**Arabidopsis thaliana At4g20750 – NAD(P)-binding Rossmann-fold superfamily protein**

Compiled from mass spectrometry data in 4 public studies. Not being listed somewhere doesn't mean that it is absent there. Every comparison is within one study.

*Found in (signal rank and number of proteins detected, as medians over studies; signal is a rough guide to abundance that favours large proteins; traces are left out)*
* seedling | no. 2700 of 5300 (2 studies, 2500 to 3000)
* seed | no. 4000 of 7800 (1 study)

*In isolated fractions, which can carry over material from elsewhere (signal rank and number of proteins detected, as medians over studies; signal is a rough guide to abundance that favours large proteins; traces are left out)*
* leaf, thylakoid membranes | no. 250 of 1100 (1 study)